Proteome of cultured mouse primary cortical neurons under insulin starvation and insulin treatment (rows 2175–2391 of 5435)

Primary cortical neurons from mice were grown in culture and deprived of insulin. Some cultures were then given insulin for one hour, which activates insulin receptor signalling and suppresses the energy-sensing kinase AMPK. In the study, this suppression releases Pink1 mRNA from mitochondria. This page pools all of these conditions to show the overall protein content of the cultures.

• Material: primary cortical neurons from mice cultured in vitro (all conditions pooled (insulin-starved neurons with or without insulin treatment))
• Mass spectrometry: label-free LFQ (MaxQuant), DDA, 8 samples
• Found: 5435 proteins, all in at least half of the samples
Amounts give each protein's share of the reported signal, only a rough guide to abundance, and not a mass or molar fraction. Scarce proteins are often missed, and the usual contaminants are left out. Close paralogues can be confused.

| rank | gene name | protein | abundance (ppm) | found in |
| --- | --- | --- | --- | --- |
| 2175 | Aplp2 | Amyloid beta precursor like protein 2 | 36 | 8/8 |
| 2176 | Vps50 | Syndetin | 36 | 8/8 |
| 2177 | Lrrc4b | Leucine-rich repeat-containing protein 4B | 36 | 8/8 |
| 2178 | Osgep | tRNA N6-adenosine threonylcarbamoyltransferase | 36 | 8/8 |
| 2179 | Lcmt1 | Leucine carboxyl methyltransferase 1 | 36 | 8/8 |
| 2180 | Mrps22 | Small ribosomal subunit protein mS22 | 36 | 8/8 |
| 2181 | Galnt2 | Polypeptide N-acetylgalactosaminyltransferase 2 | 36 | 8/8 |
| 2182 | Atp13a1 | Endoplasmic reticulum transmembrane helix translocase | 36 | 8/8 |
| 2183 | Vps35l | VPS35 endosomal protein-sorting factor-like | 36 | 8/8 |
| 2184 | Mrpl15 | Large ribosomal subunit protein uL15m | 36 | 8/8 |
| 2185 | Trrap | Transformation/transcription domain-associated protein | 36 | 8/8 |
| 2186 | Slc4a8 | Electroneutral sodium bicarbonate exchanger 1 | 35 | 8/8 |
| 2187 | Poldip3 | Polymerase delta-interacting protein 3 | 35 | 8/8 |
| 2188 | Btbd8 | BTB/POZ domain-containing protein 8 | 35 | 8/8 |
| 2189 | Msh2 | DNA mismatch repair protein Msh2 | 35 | 8/8 |
| 2190 | Lgalsl | Galectin-related protein | 35 | 8/8 |
| 2191 | Supt5h | Transcription elongation factor SPT5 | 35 | 8/8 |
| 2192 | Mrpl39 | Large ribosomal subunit protein mL39 | 35 | 8/8 |
| 2193 | Ist1 | IST1 homolog | 35 | 8/8 |
| 2194 | Ranbp2 | E3 SUMO-protein ligase RanBP2 | 35 | 8/8 |
| 2195 | Sec62 | Translocation protein SEC62 | 35 | 8/8 |
| 2196 | Map1a | Microtubule-associated protein 1A | 35 | 8/8 |
| 2197 | Akap5 | A-kinase anchor protein 5 | 35 | 8/8 |
| 2198 | Map2k1 | Dual specificity mitogen-activated protein kinase kinase 1 | 35 | 8/8 |
| 2199 | Septin9 | Septin-9 | 35 | 8/8 |
| 2200 | Edc3 | Enhancer of mRNA-decapping protein 3 | 35 | 8/8 |
| 2201 | Lsm8 | U6 snRNA-associated Sm-like protein LSm8 | 35 | 8/8 |
| 2202 | Lamtor4 | Ragulator complex protein LAMTOR4 | 35 | 8/8 |
| 2203 | Nif3l1 | NIF3-like protein 1 | 35 | 8/8 |
| 2204 | Rab33a | Ras-related protein Rab-33A | 35 | 8/8 |
| 2205 | Rnf214 | RING finger protein 214 | 35 | 8/8 |
| 2206 | Ccdc22 | Coiled-coil domain-containing protein 22 | 35 | 8/8 |
| 2207 | Emc3 | ER membrane protein complex subunit 3 | 35 | 8/8 |
| 2208 | Emc2 | ER membrane protein complex subunit 2 | 35 | 8/8 |
| 2209 | Fut9 | 4-galactosyl-N-acetylglucosaminide 3-alpha-L-fucosyltransferase 9 | 35 | 8/8 |
| 2210 | Slc4a7 | Sodium bicarbonate cotransporter 3 | 35 | 8/8 |
| 2211 | Rraga | Ras-related GTP-binding protein A | 35 | 8/8 |
| 2212 | Psmd5 | 26S proteasome non-ATPase regulatory subunit 5 | 35 | 8/8 |
| 2213 | Lsm1 | U6 snRNA-associated Sm-like protein LSm1 | 35 | 7/8 |
| 2214 | Srcin1 | SRC kinase signaling inhibitor 1 | 35 | 8/8 |
| 2215 | Prr36 | Proline rich 36 | 35 | 8/8 |
| 2216 | Pam16 | Mitochondrial import inner membrane translocase subunit TIM16 | 35 | 8/8 |
| 2217 | Ide | Insulin-degrading enzyme | 35 | 8/8 |
| 2218 | Sphkap | SPHK1 interactor, AKAP domain containing | 35 | 8/8 |
| 2219 | Syngr1 | Synaptogyrin-1 | 35 | 8/8 |
| 2220 | Dpm1 | Dolichol-phosphate mannosyltransferase subunit 1 | 35 | 8/8 |
| 2221 | Phf24 | PHD finger protein 24 | 35 | 8/8 |
| 2222 | Taco1 | Translational activator of cytochrome c oxidase 1 | 35 | 8/8 |
| 2223 | Babam2 | BRISC and BRCA1-A complex member 2 | 35 | 8/8 |
| 2224 | Ndufv3 | NADH:ubiquinone oxidoreductase core subunit V3 | 35 | 8/8 |
| 2225 | Cul4b | Cullin-4B | 35 | 8/8 |
| 2226 | Rab8b | Ras-related protein Rab-8B | 35 | 8/8 |
| 2227 | Pex14 | Peroxisomal membrane protein PEX14 | 35 | 8/8 |
| 2228 | Luc7l3 | Luc7-like protein 3 | 34 | 8/8 |
| 2229 | Spen | Msx2-interacting protein | 34 | 8/8 |
| 2230 | Dctn6 | Dynactin subunit 6 | 34 | 8/8 |
| 2231 | Utp18 | U3 small nucleolar RNA-associated protein 18 homolog | 34 | 8/8 |
| 2232 | Ubxn4 | UBX domain-containing protein 4 | 34 | 8/8 |
| 2233 | Sh3glb2 | Endophilin-B2 | 34 | 8/8 |
| 2234 | Plppr4 | Phospholipid phosphatase-related protein type 4 | 34 | 8/8 |
| 2235 | Pcna | Proliferating cell nuclear antigen | 34 | 8/8 |
| 2236 | Nrxn1 | Neurexin-1 | 34 | 8/8 |
| 2237 | Jagn1 | Protein jagunal homolog 1 | 34 | 8/8 |
| 2238 | Zdhhc17 | Palmitoyltransferase ZDHHC17 | 34 | 8/8 |
| 2239 | Gas7 | Growth arrest-specific protein 7 | 34 | 8/8 |
| 2240 | Srprb | Signal recognition particle receptor subunit beta | 34 | 8/8 |
| 2241 | Sart3 | Spliceosome associated factor 3, U4/U6 recycling protein | 34 | 8/8 |
| 2242 | Aspscr1 | Tether containing UBX domain for GLUT4 | 34 | 8/8 |
| 2243 | Abcf2 | ATP-binding cassette sub-family F member 2 | 34 | 8/8 |
| 2244 | Btaf1 | B-TFIID TATA-box binding protein associated factor 1 | 34 | 8/8 |
| 2245 | Ppil1 | Peptidyl-prolyl cis-trans isomerase-like 1 | 34 | 8/8 |
| 2246 | Preb | Guanine nucleotide-exchange factor SEC12 | 34 | 8/8 |
| 2247 | Tbc1d24 | TBC1 domain family member 24 | 34 | 8/8 |
| 2248 | Ifitm3 | Interferon-induced transmembrane protein 3 | 34 | 8/8 |
| 2249 | Trmt112 | Multifunctional methyltransferase subunit TRM112-like protein | 34 | 8/8 |
| 2250 | Cyp46a1 | Cholesterol 24-hydroxylase | 34 | 8/8 |
| 2251 | Ncam2 | Neural cell adhesion molecule 2 | 34 | 8/8 |
| 2252 | Ethe1 | Persulfide dioxygenase ETHE1, mitochondrial | 34 | 8/8 |
| 2253 | Rnmt | mRNA cap guanine-N(7) methyltransferase | 34 | 8/8 |
| 2254 | Mrps2 | Small ribosomal subunit protein uS2m | 34 | 8/8 |
| 2255 | Pcca | Propionyl-CoA carboxylase alpha chain, mitochondrial | 34 | 8/8 |
| 2256 | Ephb2 | Ephrin type-B receptor 2 | 34 | 8/8 |
| 2257 | Cers6 | Ceramide synthase 6 | 34 | 8/8 |
| 2258 | Chordc1 | Cysteine and histidine-rich domain-containing protein 1 | 34 | 8/8 |
| 2259 | Stag2 | Cohesin subunit SA-2 | 34 | 8/8 |
| 2260 | Atcay | Caytaxin | 34 | 8/8 |
| 2261 | Nfasc | Neurofascin | 34 | 8/8 |
| 2262 | Tmem30a | Cell cycle control protein 50A | 34 | 8/8 |
| 2263 | Etf1 | Eukaryotic peptide chain release factor subunit 1 | 34 | 8/8 |
| 2264 | Atp9a | Probable phospholipid-transporting ATPase IIA | 34 | 8/8 |
| 2265 | Pds5a | Sister chromatid cohesion protein PDS5 homolog A | 34 | 8/8 |
| 2266 | Spin1 | Spindlin-1 | 34 | 8/8 |
| 2267 | Plppr3 | Phospholipid phosphatase-related protein type 3 | 34 | 8/8 |
| 2268 | Atp8a1 | Phospholipid-transporting ATPase IA | 34 | 8/8 |
| 2269 | Rprd2 | Regulation of nuclear pre-mRNA domain-containing protein 2 | 34 | 8/8 |
| 2270 | Gnl1 | Guanine nucleotide-binding protein-like 1 | 34 | 8/8 |
| 2271 | Chmp2a | Charged multivesicular body protein 2a | 34 | 8/8 |
| 2272 | Vgf | Neurosecretory protein VGF | 33 | 8/8 |
| 2273 | Mrpl53 | Large ribosomal subunit protein mL53 | 33 | 8/8 |
| 2274 | Wdr77 | Methylosome protein WDR77 | 33 | 8/8 |
| 2275 | Psme3 | Proteasome activator complex subunit 3 | 33 | 8/8 |
| 2276 | Clip1 | CAP-Gly domain-containing linker protein 1 | 33 | 8/8 |
| 2277 | Slc27a4 | Long-chain fatty acid transport protein 4 | 33 | 8/8 |
| 2278 | Apool | MICOS complex subunit Mic27 | 33 | 8/8 |
| 2279 | Acbd3 | Golgi resident protein GCP60 | 33 | 8/8 |
| 2280 | Stam | Signal transducing adapter molecule 1 | 33 | 8/8 |
| 2281 | Timm8b | Mitochondrial import inner membrane translocase subunit Tim8 B | 33 | 8/8 |
| 2282 | Gtf2i | General transcription factor II-I | 33 | 8/8 |
| 2283 | Ecsit | Evolutionarily conserved signaling intermediate in Toll pathway, mitochondrial | 33 | 8/8 |
| 2284 | Nup43 | Nucleoporin Nup43 | 33 | 8/8 |
| 2285 | Nacad | NAC-alpha domain-containing protein 1 | 33 | 8/8 |
| 2286 | Hccs | Holocytochrome c-type synthase | 33 | 8/8 |
| 2287 | Rab39b | Ras-related protein Rab-39B | 33 | 8/8 |
| 2288 | Pdxp | Chronophin | 33 | 8/8 |
| 2289 | Vps41 | Vacuolar protein sorting-associated protein 41 homolog | 33 | 8/8 |
| 2290 | Erg28 | Ergosterol biosynthetic protein 28 homolog | 33 | 8/8 |
| 2291 | Trappc5 | Trafficking protein particle complex subunit 5 | 33 | 8/8 |
| 2292 | Lmbrd1 | Lysosomal cobalamin transport escort protein LMBD1 | 33 | 8/8 |
| 2293 | Eif4ebp2 | Eukaryotic translation initiation factor 4E-binding protein 2 | 33 | 8/8 |
| 2294 | Metap2 | Methionine aminopeptidase 2 | 33 | 8/8 |
| 2295 | Cybc1 | Cytochrome b-245 chaperone 1 | 33 | 8/8 |
| 2296 | Pi4ka | Phosphatidylinositol 4-kinase alpha | 33 | 8/8 |
| 2297 | Stambp | STAM-binding protein | 33 | 8/8 |
| 2298 | Slc9a6 | Sodium/hydrogen exchanger 6 | 33 | 8/8 |
| 2299 | Ubxn1 | UBX domain-containing protein 1 | 33 | 8/8 |
| 2300 | Slc16a2 | Monocarboxylate transporter 8 | 33 | 7/8 |
| 2301 | Cops8 | COP9 signalosome complex subunit 8 | 33 | 8/8 |
| 2302 | Ap3s1 | AP-3 complex subunit sigma-1 | 33 | 8/8 |
| 2303 | Hibadh | 3-hydroxyisobutyrate dehydrogenase, mitochondrial | 33 | 8/8 |
| 2304 | Kcnd2 | A-type voltage-gated potassium channel KCND2 | 33 | 8/8 |
| 2305 | Ppm1g | Protein phosphatase 1G | 33 | 8/8 |
| 2306 | Rab2b | Ras-related protein Rab-2B | 33 | 8/8 |
| 2307 | Usp7 | Ubiquitin carboxyl-terminal hydrolase 7 | 33 | 8/8 |
| 2308 | Vps33b | Vacuolar protein sorting-associated protein 33B | 33 | 8/8 |
| 2309 | Aldh4a1 | Delta-1-pyrroline-5-carboxylate dehydrogenase, mitochondrial | 33 | 8/8 |
| 2310 | Ptpn23 | Tyrosine-protein phosphatase non-receptor type 23 | 33 | 8/8 |
| 2311 | Dnajb6 | DnaJ homolog subfamily B member 6 | 32 | 8/8 |
| 2312 | Polr2b | DNA-directed RNA polymerase II subunit RPB2 | 32 | 8/8 |
| 2313 | Carm1 | Histone-arginine methyltransferase CARM1 | 32 | 8/8 |
| 2314 | Ank3 | Ankyrin-3 | 32 | 8/8 |
| 2315 | Tom1 | Target of Myb1 membrane trafficking protein | 32 | 8/8 |
| 2316 | Arf2 | ADP-ribosylation factor 2 | 32 | 8/8 |
| 2317 | Rell2 | RELT-like protein 2 | 32 | 8/8 |
| 2318 | Nefm | Neurofilament medium polypeptide | 32 | 8/8 |
| 2319 | Carmil3 | Capping protein, Arp2/3 and myosin-I linker protein 3 | 32 | 8/8 |
| 2320 | Polr2d | DNA-directed RNA polymerase II subunit RPB4 | 32 | 7/8 |
| 2321 | Gde1 | Glycerophosphodiester phosphodiesterase 1 | 32 | 8/8 |
| 2322 | Etfdh | Electron transfer flavoprotein-ubiquinone oxidoreductase, mitochondrial | 32 | 8/8 |
| 2323 | Timm17b | Mitochondrial import inner membrane translocase subunit Tim17-B | 32 | 8/8 |
| 2324 | Clcn3 | H(+)/Cl(-) exchange transporter 3 | 32 | 8/8 |
| 2325 | Mix23 | Protein MIX23 | 32 | 8/8 |
| 2326 | Pak5 | Serine/threonine-protein kinase PAK 5 | 32 | 8/8 |
| 2327 | Mrpl20 | Large ribosomal subunit protein bL20m | 32 | 8/8 |
| 2328 | Rbm15 | RNA-binding protein 15 | 32 | 8/8 |
| 2329 | Flot2 | Flotillin-2 | 32 | 8/8 |
| 2330 | Dnajc7 | DnaJ homolog subfamily C member 7 | 32 | 8/8 |
| 2331 | Arrb1 | Beta-arrestin-1 | 32 | 8/8 |
| 2332 | Uqcc2 | Ubiquinol-cytochrome c reductase complex assembly factor 2 | 32 | 8/8 |
| 2333 | Scg3 | Secretogranin-3 | 32 | 8/8 |
| 2334 | Ap3b1 | AP-3 complex subunit beta-1 | 32 | 8/8 |
| 2335 | Gorasp1 | Golgi reassembly-stacking protein 1 | 32 | 8/8 |
| 2336 | Ssr3 | Translocon-associated protein subunit gamma | 32 | 8/8 |
| 2337 | Cdc23 | Cell division cycle protein 23 homolog | 32 | 8/8 |
| 2338 | Rad21 | Double-strand-break repair protein rad21 homolog | 32 | 8/8 |
| 2339 | Cpd | Carboxypeptidase D | 32 | 8/8 |
| 2340 | Nup153 | Nuclear pore complex protein Nup153 | 32 | 8/8 |
| 2341 | Golph3 | Golgi phosphoprotein 3 | 32 | 8/8 |
| 2342 | Serinc1 | Serine incorporator 1 | 32 | 8/8 |
| 2343 | Bcl11b | B-cell lymphoma/leukemia 11B | 32 | 8/8 |
| 2344 | Polr2j | DNA-directed RNA polymerase II subunit RPB11 | 32 | 8/8 |
| 2345 | Tubb1 | Tubulin beta-1 chain | 32 | 7/8 |
| 2346 | Sf3b4 | Splicing factor 3B subunit 4 | 32 | 8/8 |
| 2347 | Elp2 | Elongator complex protein 2 | 32 | 8/8 |
| 2348 | Faf1 | FAS-associated factor 1 | 32 | 8/8 |
| 2349 | Eno2 | Gamma-enolase | 32 | 8/8 |
| 2350 | Stmn4 | Stathmin-4 | 31 | 8/8 |
| 2351 | Slc6a11 | Sodium- and chloride-dependent GABA transporter 3 | 31 | 8/8 |
| 2352 | Slc25a20 | Mitochondrial carnitine/acylcarnitine carrier protein | 31 | 8/8 |
| 2353 | Dcc | Netrin receptor DCC | 31 | 8/8 |
| 2354 | Pmpcb | Mitochondrial-processing peptidase subunit beta | 31 | 8/8 |
| 2355 | Mrpl28 | Large ribosomal subunit protein bL28m | 31 | 8/8 |
| 2356 | Fdft1 | Squalene synthase | 31 | 8/8 |
| 2357 | Mrpl9 | Large ribosomal subunit protein bL9m | 31 | 8/8 |
| 2358 | Nup62 | Nuclear pore glycoprotein p62 | 31 | 8/8 |
| 2359 | Chp1 | Calcineurin B homologous protein 1 | 31 | 8/8 |
| 2360 | Adgrl3 | Latrophilin-3 | 31 | 8/8 |
| 2361 | Cdc42se2 | CDC42 small effector protein 2 | 31 | 8/8 |
| 2362 | Usp4 | Ubiquitin carboxyl-terminal hydrolase 4 | 31 | 8/8 |
| 2363 | Mfap1b/Mfap1a | Microfibrillar-associated protein 1B | 31 | 8/8 |
| 2364 | Mcm3 | DNA replication licensing factor MCM3 | 31 | 8/8 |
| 2365 | Creg1 | Protein CREG1 | 31 | 8/8 |
| 2366 | Mtarc2 | Mitochondrial amidoxime reducing component 2 | 31 | 8/8 |
| 2367 | Smad2 | Mothers against decapentaplegic homolog 2 | 31 | 8/8 |
| 2368 | Mccc2 | Methylcrotonoyl-CoA carboxylase beta chain, mitochondrial | 31 | 8/8 |
| 2369 | Ranbp6 | Ran-binding protein 6 | 31 | 8/8 |
| 2370 | Irf2bp1 | Interferon regulatory factor 2-binding protein 1 | 31 | 8/8 |
| 2371 | Nadk2 | NAD kinase 2, mitochondrial | 31 | 8/8 |
| 2372 | Ybx3 | Y-box-binding protein 3 | 31 | 8/8 |
| 2373 | Bphl | Serine hydrolase BPHL | 31 | 8/8 |
| 2374 | Pkia | cAMP-dependent protein kinase inhibitor alpha | 31 | 8/8 |
| 2375 | Zmym2 | Zinc finger MYM-type protein 2 | 31 | 8/8 |
| 2376 | Adpgk | ADP-dependent glucokinase | 31 | 8/8 |
| 2377 | Rragc | Ras-related GTP-binding protein C | 31 | 8/8 |
| 2378 | Mon2 | Protein MON2 homolog | 31 | 8/8 |
| 2379 | Nt5dc2 | 5'-nucleotidase domain containing 2 | 31 | 8/8 |
| 2380 | Exoc4 | Exocyst complex component 4 | 31 | 8/8 |
| 2381 | Gna13 | Guanine nucleotide-binding protein subunit alpha-13 | 31 | 8/8 |
| 2382 | Usp47 | Ubiquitin carboxyl-terminal hydrolase 47 | 31 | 8/8 |
| 2383 | Nfs1 | Cysteine desulfurase | 31 | 8/8 |
| 2384 | Rnf2 | E3 ubiquitin-protein ligase RING2 | 31 | 8/8 |
| 2385 | Meis2/Meis1 | Homeobox protein Meis2 | 31 | 8/8 |
| 2386 | Ppp1r14c | Protein phosphatase 1 regulatory subunit 14C | 31 | 8/8 |
| 2387 | Lnpk | Endoplasmic reticulum junction formation protein lunapark | 31 | 8/8 |
| 2388 | Ddx23 | Probable ATP-dependent RNA helicase DDX23 | 31 | 8/8 |
| 2389 | Mrps7 | Small ribosomal subunit protein uS7m | 31 | 8/8 |
| 2390 | Nt5c | 5'(3')-deoxyribonucleotidase, cytosolic type | 31 | 8/8 |
| 2391 | Ric8a | Chaperone Ric-8A | 30 | 8/8 |